# Saccharomyces cerevisiae NUP84 (Nucleoporin NUP84) [P52891]

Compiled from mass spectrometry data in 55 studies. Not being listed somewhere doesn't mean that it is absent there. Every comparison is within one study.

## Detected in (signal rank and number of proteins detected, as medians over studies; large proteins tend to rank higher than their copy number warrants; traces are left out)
cultured cells  #1700 of 3700 (48 studies, middle half 1300 to 1900)
meiotic cells  #1500 of 2600 (1 study)

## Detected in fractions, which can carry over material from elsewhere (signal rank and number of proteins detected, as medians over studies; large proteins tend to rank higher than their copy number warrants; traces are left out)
cultured cells, 6,000 g pellet  #520 of 4000 (1 study)
cultured cells, chromatin  #620 of 4600 (1 study)
cultured cells, nucleus  #580 of 3400 (1 study)
cultured cells, mitochondria  #660 of 3000 (1 study)
cultured cells, 3,000 g pellet  #1000 of 3900 (1 study)
cultured cells, insoluble fraction  #980 of 3300 (1 study)

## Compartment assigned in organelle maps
nuclear envelope  yeast cells

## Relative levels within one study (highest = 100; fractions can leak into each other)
fractions of cultured cells: 6,000 g pellet 100, 3,000 g pellet 50, 1,000 g pellet 37, 12,000 g pellet 23, down to 78,000 g pellet 1

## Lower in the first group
46 °C for 10 min vs 25 °C, in soluble fraction of Saccharomyces cerevisiae cultures: quantified only in 25 °C (n=3)
Zeocin vs untreated, in wild-type cells, in chromatin fraction of alpha-factor G1-arrested Saccharomyces cerevisiae cells: 1.5-fold (n=3)
37 °C for 60 min vs 25 °C, Hsf1-depleted Msn2/4-deleted cells, in Saccharomyces cerevisiae cells: 2.9-fold (n=3)
desiccated and rehydrated soluble fraction vs total lysate, in clarified lysate of Saccharomyces cerevisiae BY4742 cells from log-phase culture: 1.6-fold (n=3)

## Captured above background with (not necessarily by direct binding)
Tom6 wild-type trap-peptide pull-down vs cysteine-blocked control beads, in pull-downs with peptide-coupled SulfoLink beads from cytosolic fractions of Saccharomyces cerevisiae grown on glycerol medium: quantified only in Tom6 wt peptide (n=3)

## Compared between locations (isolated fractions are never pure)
pellet vs supernatant fraction, unstressed, in high-speed sedimentation fractions of cross-linked lysate of Saccharomyces cerevisiae cells expressing Myc-tagged Tpk3: 5.9-fold higher (n=3)
Elo3-isolated ER membranes vs whole cell lysate, in Saccharomyces cerevisiae cells expressing Elo3 bait grown in SCD complete medium: 1.4-fold higher (n=3)